== NAT8, N-acetyltransferase domain-containing protein in Gallus gallus ==

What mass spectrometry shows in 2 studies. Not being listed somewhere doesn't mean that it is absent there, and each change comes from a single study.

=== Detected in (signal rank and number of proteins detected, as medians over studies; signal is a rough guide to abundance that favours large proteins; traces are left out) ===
chondrogenic micromass culture  #3900 of 5900 (1 study)

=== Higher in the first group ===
chondrogenic micromass cultures from chicken embryonic limb bud chondroprogenitor cells; day 15 vs day 1 of chondrogenic culture: 2.1-fold (n=3)
chondrogenic micromass cultures from chicken embryonic limb bud chondroprogenitor cells; day 6 vs day 1 of chondrogenic culture: 2.2-fold (n=3)

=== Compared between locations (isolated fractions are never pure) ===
Gallus gallus embryo cells; migrasomes (collagen) vs cell body: 3.6-fold higher (n=3)